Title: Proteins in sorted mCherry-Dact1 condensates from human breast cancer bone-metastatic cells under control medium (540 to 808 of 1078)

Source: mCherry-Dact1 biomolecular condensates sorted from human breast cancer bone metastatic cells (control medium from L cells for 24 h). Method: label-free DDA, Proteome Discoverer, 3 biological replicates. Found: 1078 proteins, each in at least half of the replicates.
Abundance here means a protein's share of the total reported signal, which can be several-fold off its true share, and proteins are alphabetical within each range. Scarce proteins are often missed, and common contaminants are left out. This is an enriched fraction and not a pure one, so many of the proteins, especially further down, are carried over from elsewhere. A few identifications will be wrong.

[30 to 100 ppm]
• AARS1 Alanine--tRNA ligase, cytoplasmic  annotated in: cytoplasm and nucleus
• ABCF1 ATP-binding cassette sub-family F member 1  annotated in: cytoplasm and nucleus
• ACADVL Very long-chain specific acyl-CoA dehydrogenase, mitochondrial  annotated in: mitochondrion
• ACOT7 Cytosolic acyl coenzyme A thioester hydrolase  annotated in: cytoplasm and cytosol
• ACTL6A Actin-like protein 6A  annotated in: nucleus
• ADSL Adenylosuccinate lyase
• AIMP1 Aminoacyl tRNA synthase complex-interacting multifunctional protein 1  annotated in: nucleus and cytoplasm
• ALDH18A1 Delta-1-pyrroline-5-carboxylate synthase  annotated in: mitochondrion
• ALDH7A1 Alpha-aminoadipic semialdehyde dehydrogenase  annotated in: cytoplasm and cytosol
• ALDH9A1 4-trimethylaminobutyraldehyde dehydrogenase  annotated in: cytoplasm and cytosol
• ANXA7 Annexin A7
• AP2A1 AP-2 complex subunit alpha-1  annotated in: cell membrane and membrane
• AP2M1 AP-2 complex subunit mu  annotated in: cell membrane and membrane
• APMAP Adipocyte plasma membrane-associated protein  annotated in: membrane
• ARHGDIB Rho GDP-dissociation inhibitor 2  annotated in: cytoplasm and cytosol
• ARPC3 Actin-related protein 2/3 complex subunit 3  annotated in: cytoplasm and cytoskeleton
• ATP1B3 Sodium/potassium-transporting ATPase subunit beta-3  annotated in: apical cell membrane and basolateral cell membrane
• BAG2 BAG family molecular chaperone regulator 2
• BAZ1B Tyrosine-protein kinase BAZ1B  annotated in: nucleus
• BCLAF1 Bcl-2-associated transcription factor 1  annotated in: cytoplasm and nucleus
• BSG Basigin  annotated in: melanosome and cell membrane
• BUB3 Mitotic checkpoint protein BUB3  annotated in: nucleus and chromosome
• CALU Calumenin  annotated in: endoplasmic reticulum and Golgi
• CAND1 Cullin-associated NEDD8-dissociated protein 1  annotated in: cytoplasm and nucleus
• CAPN1 Calpain-1 catalytic subunit  annotated in: cytoplasm and cell membrane
• CAPNS1 Calpain small subunit 1  annotated in: cytoplasm and cell membrane
• CBR1 Carbonyl reductase [NADPH] 1  annotated in: cytoplasm
• CBX3 Chromobox protein homolog 3  annotated in: nucleus
• CD63 CD63 antigen  annotated in: cell membrane and lysosome
• CD9 CD9 antigen  annotated in: cell membrane and membrane
• CDC5L Cell division cycle 5-like protein  annotated in: nucleus and cytoplasm
• CFL2 Cofilin-2  annotated in: nucleus and cytoplasm
• CGAS Cyclic GMP-AMP synthase  annotated in: nucleus and chromosome
• CHD4 Chromodomain-helicase-DNA-binding protein 4  annotated in: nucleus and cytoplasm
• CHMP4B Charged multivesicular body protein 4b  annotated in: cytoplasm and cytosol
• CHORDC1 Cysteine and histidine-rich domain-containing protein 1
• CNN3 Calponin-3
• CNP 2',3'-cyclic-nucleotide 3'-phosphodiesterase  annotated in: membrane and melanosome
• COPA Coatomer subunit alpha  annotated in: cytoplasm and Golgi
• COPB2 Coatomer subunit beta'  annotated in: cytoplasm and cytosol
• COPG1 Coatomer subunit gamma-1  annotated in: cytoplasm and Golgi
• CORO1B Coronin-1B  annotated in: cytoplasm and cytoskeleton
• COX4I1 Cytochrome c oxidase subunit 4 isoform 1, mitochondrial  annotated in: mitochondrion
• CPS1 Carbamoyl-phosphate synthase [ammonia], mitochondrial  annotated in: mitochondrion and nucleus
• CSNK1A1 Casein kinase I isoform alpha  annotated in: cytoplasm and cytoskeleton
• CSTB Cystatin-B  annotated in: cytoplasm and nucleus
• CTTN Src substrate cortactin  annotated in: cytoplasm and cytoskeleton
• CYB5R3 NADH-cytochrome b5 reductase 3  annotated in: endoplasmic reticulum and mitochondrion
• CYCS Cytochrome c  annotated in: mitochondrion
• DBN1 Drebrin  annotated in: cytoplasm and cell projection
• DCTN2 Dynactin subunit 2  annotated in: cytoplasm and cytoskeleton
• DDX17 Probable ATP-dependent RNA helicase DDX17  annotated in: nucleus and nucleolus
• DDX27 Probable ATP-dependent RNA helicase DDX27  annotated in: nucleus and nucleolus
• DDX39A ATP-dependent RNA helicase DDX39A  annotated in: nucleus and cytoplasm
• DDX47 Probable ATP-dependent RNA helicase DDX47  annotated in: nucleus and nucleolus
• DDX54 ATP-dependent RNA helicase DDX54  annotated in: nucleus and nucleolus
• DENR Density-regulated protein  annotated in: cytoplasm
• DIAPH1 Protein diaphanous homolog 1  annotated in: cell membrane and cell projection
• DLAT Dihydrolipoyllysine-residue acetyltransferase component of pyruvate dehydrogenase complex, mitochondrial  annotated in: mitochondrion
• DLST Dihydrolipoyllysine-residue succinyltransferase component of 2-oxoglutarate dehydrogenase complex, mitochondrial  annotated in: mitochondrion and nucleus
• DNAJA1 DnaJ homolog subfamily A member 1  annotated in: membrane and cytoplasm
• DNAJB1 DnaJ homolog subfamily B member 1  annotated in: cytoplasm and nucleus
• DNAJC8 DnaJ homolog subfamily C member 8  annotated in: nucleus
• DNAJC9 DnaJ homolog subfamily C member 9  annotated in: nucleus and cytoplasm
• DSTN Destrin
• DUT Deoxyuridine 5'-triphosphate nucleotidohydrolase, mitochondrial  annotated in: nucleus and mitochondrion
• EDF1 Endothelial differentiation-related factor 1  annotated in: cytoplasm and nucleus
• EIF1AX Eukaryotic translation initiation factor 1A, X-chromosomal  annotated in: cytoplasm
• EIF2B1 Translation initiation factor eIF2B subunit alpha  annotated in: cytoplasm and cytosol
• EIF2S2 Eukaryotic translation initiation factor 2 subunit 2  annotated in: cytoplasm and cytosol
• EIF3D Eukaryotic translation initiation factor 3 subunit D  annotated in: cytoplasm
• EIF3F Eukaryotic translation initiation factor 3 subunit F  annotated in: cytoplasm
• EIF3G Eukaryotic translation initiation factor 3 subunit G  annotated in: cytoplasm and nucleus
• EIF4B Eukaryotic translation initiation factor 4B
• EIF4G2 Eukaryotic translation initiation factor 4 gamma 2
• EIF5 Eukaryotic translation initiation factor 5  annotated in: cytoplasm
• ERLIN2 Erlin-2  annotated in: endoplasmic reticulum
• ERO1A ERO1-like protein alpha  annotated in: endoplasmic reticulum and Golgi
• ETF1 Eukaryotic peptide chain release factor subunit 1  annotated in: cytoplasm
• FEN1 Flap endonuclease 1  annotated in: nucleus and nucleolus
• FERMT2 Fermitin family homolog 2  annotated in: cytoplasm and cell cortex
• FH Fumarate hydratase, mitochondrial  annotated in: mitochondrion and cytoplasm
• FTSJ3 pre-rRNA 2'-O-ribose RNA methyltransferase FTSJ3  annotated in: nucleus and nucleolus
• FXR1 RNA-binding protein FXR1  annotated in: cytoplasm and cytoplasmic ribonucleoprotein granule
• GART Trifunctional purine biosynthetic protein adenosine-3
• GBE1 1,4-alpha-glucan-branching enzyme
• GLS Glutaminase kidney isoform, mitochondrial  annotated in: mitochondrion and cytoplasm
• GNAI3 Guanine nucleotide-binding protein G(i) subunit alpha-3  annotated in: cytoplasm and cell membrane
• GNB1 Guanine nucleotide-binding protein G(I)/G(S)/G(T) subunit beta-1
• GNL3 Guanine nucleotide-binding protein-like 3  annotated in: nucleus and nucleolus
• GSPT1 Eukaryotic peptide chain release factor GTP-binding subunit ERF3A
• GSS Glutathione synthetase
• GSTP1 Glutathione S-transferase P  annotated in: cytoplasm and mitochondrion
• HADHB Trifunctional enzyme subunit beta, mitochondrial  annotated in: mitochondrion and endoplasmic reticulum
• HAL Histidine ammonia-lyase
• HDAC1 Histone deacetylase 1  annotated in: nucleus
• HDGF Hepatoma-derived growth factor  annotated in: nucleus and cytoplasm
• HEATR1 HEAT repeat-containing protein 1  annotated in: nucleus and nucleolus
• HK2 Hexokinase-2  annotated in: mitochondrion and cytoplasm
• HLA-A HLA class I histocompatibility antigen, A alpha chain  annotated in: cell membrane and endoplasmic reticulum
• HM13 Signal peptide peptidase  annotated in: endoplasmic reticulum and membrane
• HNRNPDL Heterogeneous nuclear ribonucleoprotein D-like  annotated in: nucleus and cytoplasm
• HNRNPUL1 Heterogeneous nuclear ribonucleoprotein U-like protein 1  annotated in: nucleus
• HPRT1 Hypoxanthine-guanine phosphoribosyltransferase  annotated in: cytoplasm
• HSD17B10 3-hydroxyacyl-CoA dehydrogenase type-2  annotated in: mitochondrion
• HSPA4L Heat shock 70 kDa protein 4L  annotated in: cytoplasm and nucleus
• ITGA3 Integrin alpha-3  annotated in: cell membrane and cell projection
• KRI1 Protein KRI1 homolog
• LAMP1 Lysosome-associated membrane glycoprotein 1  annotated in: lysosome and endosome membrane
• LAP3 Cytosol aminopeptidase  annotated in: cytoplasm
• LGALS3 Galectin-3  annotated in: cytoplasm and nucleus
• LGALS7 Galectin-7  annotated in: cytoplasm and nucleus
• LTA4H Leukotriene A-4 hydrolase  annotated in: cytoplasm
• LYAR Cell growth-regulating nucleolar protein  annotated in: nucleus and nucleolus
• MAP1B Microtubule-associated protein 1B  annotated in: cytoplasm and cytoskeleton
• MAP2K1 Dual specificity mitogen-activated protein kinase kinase 1  annotated in: cytoplasm and cytoskeleton
• MCM5 DNA replication licensing factor MCM5  annotated in: nucleus and chromosome
• METAP2 Methionine aminopeptidase 2  annotated in: cytoplasm
• MTA2 Metastasis-associated protein MTA2  annotated in: nucleus
• MYH6 Myosin-6  annotated in: cytoplasm and myofibril
• MYO1C Unconventional myosin-Ic  annotated in: cytoplasm and nucleus
• NAP1L4 Nucleosome assembly protein 1-like 4  annotated in: nucleus and cytoplasm
• NARS1 Asparagine--tRNA ligase, cytoplasmic  annotated in: cytoplasm
• NCCRP1 F-box only protein 50  annotated in: cytoplasm
• NHP2 H/ACA ribonucleoprotein complex subunit 2  annotated in: nucleus and nucleolus
• NIFK MKI67 FHA domain-interacting nucleolar phosphoprotein  annotated in: nucleus and nucleolus
• NIP7 60S ribosome subunit biogenesis protein NIP7 homolog  annotated in: nucleus and nucleolus
• NOL11 Nucleolar protein 11  annotated in: nucleus and nucleolus
• NPEPPS Puromycin-sensitive aminopeptidase  annotated in: cytoplasm and cytosol
• NUDCD1 NudC domain-containing protein 1  annotated in: cytoplasm and nucleus
• NUDT21 Cleavage and polyadenylation specificity factor subunit 5  annotated in: nucleus and cytoplasm
• NUDT5 ADP-sugar pyrophosphatase  annotated in: nucleus
• NUP93 Nuclear pore complex protein Nup93  annotated in: nucleus and nuclear pore complex
• PABPC4 Polyadenylate-binding protein 4  annotated in: cytoplasm
• PAFAH1B1 Platelet-activating factor acetylhydrolase IB subunit beta  annotated in: cytoplasm and cytoskeleton
• PAK2 Serine/threonine-protein kinase PAK 2  annotated in: cytoplasm and nucleus
• PCMT1 Protein-L-isoaspartate(D-aspartate) O-methyltransferase  annotated in: cytoplasm and cytosol
• PDCD11 Protein RRP5 homolog  annotated in: nucleus and nucleolus
• PDLIM5 PDZ and LIM domain protein 5  annotated in: postsynaptic density and presynapse
• PES1 Pescadillo homolog  annotated in: nucleus and nucleolus
• PGRMC1 Membrane-associated progesterone receptor component 1  annotated in: microsome membrane and smooth endoplasmic reticulum membrane
• PHGDH D-3-phosphoglycerate dehydrogenase
• PIGR Polymeric immunoglobulin receptor  annotated in: cell membrane and secreted
• PKP1 Plakophilin-1  annotated in: cell junction and desmosome
• PLIN3 Perilipin-3  annotated in: lipid droplet and endosome membrane
• PLRG1 Pleiotropic regulator 1  annotated in: nucleus
• PNN Pinin  annotated in: nucleus and cell junction
• POLR1A DNA-directed RNA polymerase I subunit RPA1  annotated in: nucleus and nucleolus
• POLR1E DNA-directed RNA polymerase I subunit RPA49  annotated in: nucleus and nucleolus
• POLR2A DNA-directed RNA polymerase II subunit RPB1  annotated in: nucleus and cytoplasm
• POLR2B DNA-directed RNA polymerase II subunit RPB2  annotated in: nucleus
• POLR2E DNA-directed RNA polymerases I, II, and III subunit RPABC1  annotated in: nucleus and nucleolus
• PPA1 Inorganic pyrophosphatase  annotated in: cytoplasm
• PPAN Suppressor of SWI4 1 homolog  annotated in: nucleus and nucleolus
• PPM1G Protein phosphatase 1G  annotated in: cytoplasm and membrane
• PPP1CA Serine/threonine-protein phosphatase PP1-alpha catalytic subunit  annotated in: cytoplasm and nucleus
• PPP2CA Serine/threonine-protein phosphatase 2A catalytic subunit alpha isoform  annotated in: cytoplasm and nucleus
• PRMT5 Protein arginine N-methyltransferase 5  annotated in: cytoplasm and nucleus
• PSAT1 Phosphoserine aminotransferase
• PSMB2 Proteasome subunit beta type-2  annotated in: cytoplasm and nucleus
• PSMB3 Proteasome subunit beta type-3  annotated in: cytoplasm and nucleus
• PSMB7 Proteasome subunit beta type-7  annotated in: cytoplasm and nucleus
• PSMC3 26S proteasome regulatory subunit 6A  annotated in: cytoplasm and nucleus
• PSMC6 26S proteasome regulatory subunit 10B  annotated in: cytoplasm and nucleus
• PSMD4 26S proteasome non-ATPase regulatory subunit 4
• PSMD6 26S proteasome non-ATPase regulatory subunit 6
• PSMD7 26S proteasome non-ATPase regulatory subunit 7
• PSMD8 26S proteasome non-ATPase regulatory subunit 8
• PSME1 Proteasome activator complex subunit 1
• PSME2 Proteasome activator complex subunit 2
• PSME3 Proteasome activator complex subunit 3  annotated in: nucleus and cytoplasm
• PTPN11 Tyrosine-protein phosphatase non-receptor type 11  annotated in: cytoplasm and nucleus
• PUF60 Poly(U)-binding-splicing factor PUF60  annotated in: nucleus
• PURA Transcriptional activator protein Pur-alpha  annotated in: nucleus
• QARS1 Glutamine--tRNA ligase  annotated in: cytoplasm and cytosol
• RAB14 Ras-related protein Rab-14  annotated in: recycling endosome and early endosome membrane
• RAB18 Ras-related protein Rab-18  annotated in: endoplasmic reticulum and Golgi
• RAB1B Ras-related protein Rab-1B  annotated in: cytoplasm and membrane
• RANGAP1 Ran GTPase-activating protein 1  annotated in: cytoplasm and nucleus
• RAP1B Ras-related protein Rap-1b  annotated in: cell membrane and cytoplasm
• RBM3 RNA-binding protein 3  annotated in: nucleus and cytoplasm
• RCC2 Protein RCC2  annotated in: nucleus and nucleolus
• REEP5 Receptor expression-enhancing protein 5  annotated in: endoplasmic reticulum and sarcoplasmic reticulum membrane
• RFC4 Replication factor C subunit 4  annotated in: nucleus
• RHOA Transforming protein RhoA  annotated in: cell membrane and cytoplasm
• RNH1 Ribonuclease inhibitor  annotated in: cytoplasm and nucleus
• RPF2 Ribosome production factor 2 homolog  annotated in: nucleus and nucleolus
• RPL36 Large ribosomal subunit protein eL36  annotated in: cytoplasm and cytosol
• RPL38 Large ribosomal subunit protein eL38  annotated in: cytoplasm
• RPL7L1 Ribosomal protein uL30-like
• RPL9 Large ribosomal subunit protein uL6  annotated in: cytoplasm
• RPS10 Small ribosomal subunit protein eS10  annotated in: cytoplasm and nucleus
• RPS15 Small ribosomal subunit protein uS19  annotated in: cytoplasm
• RPS24 Small ribosomal subunit protein eS24  annotated in: cytoplasm and nucleus
• RPS28 Small ribosomal subunit protein eS28  annotated in: cytoplasm and cytosol
• RRP12 RRP12-like protein  annotated in: nucleus and nucleolus
• RRP9 U3 small nucleolar RNA-interacting protein 2  annotated in: nucleus and nucleolus
• RTCB RNA-splicing ligase RtcB homolog  annotated in: nucleus and cytoplasm
• RTN3 Reticulon-3  annotated in: endoplasmic reticulum and Golgi
• S100A10 Protein S100-A10
• S100A4 Protein S100-A4  annotated in: secreted and nucleus
• S100A8 Protein S100-A8  annotated in: secreted and cytoplasm
• SAE1 SUMO-activating enzyme subunit 1  annotated in: nucleus
• SAR1A Small COPII coat GTPase SAR1A  annotated in: endoplasmic reticulum and Golgi
• SARS1 Serine--tRNA ligase, cytoplasmic  annotated in: cytoplasm and nucleus
• SBDS Ribosome maturation protein SBDS  annotated in: cytoplasm and nucleus
• SDCBP Syntenin-1  annotated in: cell junction and focal adhesion
• SEC22B Vesicle-trafficking protein SEC22b  annotated in: endoplasmic reticulum and Golgi
• SEPTIN11 Septin-11  annotated in: cytoplasm and cytoskeleton
• SEPTIN7 Septin-7  annotated in: cytoplasm and chromosome
• SERPINB6 Serpin B6  annotated in: cytoplasm
• SFN 14-3-3 protein sigma  annotated in: cytoplasm and nucleus
• SFXN1 Sideroflexin-1  annotated in: mitochondrion
• SLC1A5 Neutral amino acid transporter B(0)  annotated in: cell membrane and melanosome
• SLC25A6 ADP/ATP translocase 3  annotated in: mitochondrion and membrane
• SLC2A1 Solute carrier family 2, facilitated glucose transporter member 1  annotated in: cell membrane and melanosome
• SNRNP70 U1 small nuclear ribonucleoprotein 70 kDa  annotated in: nucleus and nucleoplasm
• SNRPB2 U2 small nuclear ribonucleoprotein B''  annotated in: nucleus
• SNRPD3 Small nuclear ribonucleoprotein Sm D3  annotated in: cytoplasm and cytosol
• SNW1 SNW domain-containing protein 1  annotated in: nucleus
• SOD1 Superoxide dismutase [Cu-Zn]  annotated in: cytoplasm and nucleus
• SQOR Sulfide:quinone oxidoreductase, mitochondrial  annotated in: mitochondrion
• SRPRA Signal recognition particle receptor subunit alpha  annotated in: endoplasmic reticulum
• SRSF7 Serine/arginine-rich splicing factor 7  annotated in: nucleus and cytoplasm
• ST13 Hsc70-interacting protein  annotated in: cytoplasm
• STAG2 Cohesin subunit SA-2  annotated in: nucleus and chromosome
• STOML2 Stomatin-like protein 2, mitochondrial  annotated in: cell membrane and mitochondrion
• STRAP Serine-threonine kinase receptor-associated protein  annotated in: cytoplasm and nucleus
• SUB1 Activated RNA polymerase II transcriptional coactivator p15  annotated in: nucleus
• SUPT5H Transcription elongation factor SPT5  annotated in: nucleus
• TARDBP TAR DNA-binding protein 43  annotated in: nucleus and cytoplasm
• TBL3 Transducin beta-like protein 3  annotated in: nucleus and nucleolus
• TGM2 Protein-glutamine gamma-glutamyltransferase 2  annotated in: cytoplasm and cytosol
• TMA7 Translation machinery-associated protein 7
• TMED10 Transmembrane emp24 domain-containing protein 10  annotated in: endoplasmic reticulum and Golgi
• TMEM109 Voltage-gated monoatomic cation channel TMEM109  annotated in: nucleus and endoplasmic reticulum
• TMEM33 Transmembrane protein 33  annotated in: endoplasmic reticulum and melanosome
• TMEM43 Transmembrane protein 43  annotated in: endoplasmic reticulum and nucleus
• TMX1 Thioredoxin-related transmembrane protein 1  annotated in: endoplasmic reticulum and mitochondrion
• TNPO1 Transportin-1  annotated in: cytoplasm and nucleus
• TOMM34 Mitochondrial import receptor subunit TOM34  annotated in: cytoplasm and mitochondrion
• TOP2B DNA topoisomerase 2-beta  annotated in: nucleus and nucleolus
• TPM3 Tropomyosin alpha-3 chain  annotated in: cytoplasm and cytoskeleton
• TPR Nucleoprotein TPR  annotated in: nucleus and nuclear pore complex
• TPX2 Targeting protein for Xklp2  annotated in: nucleus and cytoplasm
• TRIM25 E3 ubiquitin/ISG15 ligase TRIM25  annotated in: cytoplasm and stress granule
• TRIM28 Transcription intermediary factor 1-beta  annotated in: nucleus
• TUBB3 Tubulin beta-3 chain  annotated in: cytoplasm and cytoskeleton
• TWF1 Twinfilin-1  annotated in: cytoplasm and cytoskeleton
• TWF2 Twinfilin-2  annotated in: cytoplasm and cytoskeleton
• U2AF1 Splicing factor U2AF 35 kDa subunit  annotated in: nucleus
• U2AF2 Splicing factor U2AF 65 kDa subunit  annotated in: nucleus
• UAP1 UDP-N-acetylhexosamine pyrophosphorylase  annotated in: cytoplasm and cytosol
• UBA2 SUMO-activating enzyme subunit 2  annotated in: cytoplasm and nucleus
• UBE2N Ubiquitin-conjugating enzyme E2 N  annotated in: nucleus and cytoplasm
• UBTF Nucleolar transcription factor 1  annotated in: nucleus and nucleolus
• UQCRC2 Cytochrome b-c1 complex subunit 2, mitochondrial  annotated in: mitochondrion
• USP14 Ubiquitin carboxyl-terminal hydrolase 14  annotated in: cytoplasm and cell membrane
• UTP18 U3 small nucleolar RNA-associated protein 18 homolog  annotated in: nucleus and nucleolus
• UTP20 Small subunit processome component 20 homolog  annotated in: nucleus and nucleolus
• UTP4 U3 small nucleolar RNA-associated protein 4 homolog  annotated in: nucleus and nucleolus
• VAT1 Synaptic vesicle membrane protein VAT-1 homolog  annotated in: cytoplasm and mitochondrion
• VPS35 Vacuolar protein sorting-associated protein 35  annotated in: cytoplasm and membrane
• WARS1 Tryptophan--tRNA ligase, cytoplasmic  annotated in: cytoplasm
• WDR12 Ribosome biogenesis protein WDR12  annotated in: nucleus and nucleolus
• WDR36 WD repeat-containing protein 36  annotated in: nucleus and nucleolus
• WDR46 WD repeat-containing protein 46  annotated in: nucleus and nucleolus
• XRN2 5'-3' exoribonuclease 2  annotated in: nucleus and nucleolus
• ZYX Zyxin  annotated in: cytoplasm and cytoskeleton